# CDP-diacylglycerol--serine O-phosphatidyltransferase (pssA) in Bordetella pertussis [Q7VZU3]

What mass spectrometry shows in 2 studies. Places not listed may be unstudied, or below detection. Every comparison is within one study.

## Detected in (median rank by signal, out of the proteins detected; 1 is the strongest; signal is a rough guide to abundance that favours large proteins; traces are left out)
  cultured cells; no. 400 of 1700 (2 studies, 280 to 520)

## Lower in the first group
  Bordetella pertussis Tohama I cultured in Steiner-Scholte medium | hfq deletion vs wild type, both in iron-depleted medium | quantified only in WT iron-depleted (n=4)
  Bordetella pertussis Tohama I cultured in Steiner-Scholte medium | iron-depleted vs iron-replete medium, hfq mutant | quantified only in hfq mutant iron-replete (n=4)